== Tc00.1047053511277.160 – Ribosomal protein in Trypanosoma cruzi ==

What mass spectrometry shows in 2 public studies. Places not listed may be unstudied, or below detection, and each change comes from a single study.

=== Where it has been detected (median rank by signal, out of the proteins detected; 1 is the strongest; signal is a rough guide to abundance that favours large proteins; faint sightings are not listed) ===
- cultured cells: rank 130 of 1900 (1 study)
- cultured cells: rank 190 of 2600 (2 studies, 100 to 280)

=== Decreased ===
- metacyclic trypomastigotes vs epimastigotes [Trypanosoma cruzi Sylvio X10 metacyclic trypomastigotes purified from culture vs Trypanosoma cruzi Sylvio X10 epimastigotes from axenic culture]: 3.5x (n=4)
- amastigotes vs epimastigotes [Trypanosoma cruzi Sylvio X10 amastigotes purified from infected H9-C2 cardiomyocyte cultures vs Trypanosoma cruzi Sylvio X10 epimastigotes from axenic culture]: 8.6x (n=4)
- cell-derived trypomastigotes vs epimastigotes [Trypanosoma cruzi Sylvio X10 cell culture-derived trypomastigotes from infected H9-C2 cardiomyocyte cultures vs Trypanosoma cruzi Sylvio X10 epimastigotes from axenic culture]: 1.4x (n=4)